ADP-ribosylation factor GTPase-activating protein 1 (CELE_K02B12.7) in Caenorhabditis elegans [P90904]

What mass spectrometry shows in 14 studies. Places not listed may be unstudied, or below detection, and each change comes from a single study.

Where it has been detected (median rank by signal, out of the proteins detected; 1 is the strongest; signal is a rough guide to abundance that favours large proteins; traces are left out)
  young adult: no. 960 of 5400 (1 study)
  whole organism: no. 1800 of 4100 (6 studies, 1500 to 2100)
  whole animal: no. 2200 of 5000 (3 studies, 1900 to 2400)
  whole body: no. 2900 of 5100 (3 studies, 2200 to 3300)

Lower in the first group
  cisplatin (300 ug/ml, 6 h) vs untreated, in sek-1 mutants, in 1-day-old adult Caenorhabditis elegans sek-1 mutant worms: 1.7-fold (n=4)

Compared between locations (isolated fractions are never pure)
  gonad vs intestine, tissue pooled from five worms, in Caenorhabditis elegans: 2.4-fold lower (n=4)